Ubiquitin-ribosomal protein eL40 fusion protein (Uba52), Rattus norvegicus [P62986]

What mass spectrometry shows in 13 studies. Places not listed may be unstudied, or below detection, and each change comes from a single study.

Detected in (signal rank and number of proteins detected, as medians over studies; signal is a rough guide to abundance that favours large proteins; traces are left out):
* neurointermediate lobe of pituitary  #72 of 7800 (1 study)
* INS-1E cells  #97 of 10000 (1 study)
* cardiomyocytes  #110 of 4700 (2 studies, 92 to 120)
* spinal cord  #140 of 4600 (2 studies, 32 to 250)
* PC12 cells  #150 of 3900 (1 study)
* hippocampus  #2000 of 4700 (2 studies, 31 to 3900)

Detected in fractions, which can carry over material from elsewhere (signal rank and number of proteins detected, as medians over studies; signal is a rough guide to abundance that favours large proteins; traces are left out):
* INS-1E cells, cytoplasm  #120 of 6800 (1 study)
* INS-1E cells, nucleus  #190 of 9300 (1 study)
* INS-1E cells, membranes  #360 of 9300 (1 study)
* spleen, extracellular matrix extract  #94 of 480 (1 study)
* cardiomyocytes, membranes and myofilaments  #300 of 1500 (1 study)
* heart, mitochondria  #220 of 790 (1 study)

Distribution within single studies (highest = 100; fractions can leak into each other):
* fractions of INS-1E cells: cytoplasm 100, nucleus 70, whole 67, membranes 23

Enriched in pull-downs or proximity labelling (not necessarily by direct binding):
* anti-FLAG pull-downs from rat INS-1E cells transfected with Flag-TSC22D1 or empty Flag vector vs anti-FLAG pull-downs from rat INS-1E cells transfected with empty Flag vector | Flag-TSC22D1 pull-down vs Flag vector control, both at 2 mM glucose | 3.4× (n=3)
* anti-FLAG pull-downs from rat INS-1E cells transfected with Flag-TSC22D1 or empty Flag vector | Flag-TSC22D1 pull-down vs Flag vector control, both at 20 mM glucose | 2.8× (n=3)

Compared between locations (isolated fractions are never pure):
* Rattus norvegicus INS-1E cells | membrane fraction vs total lysate | 3.5× lower (n=3)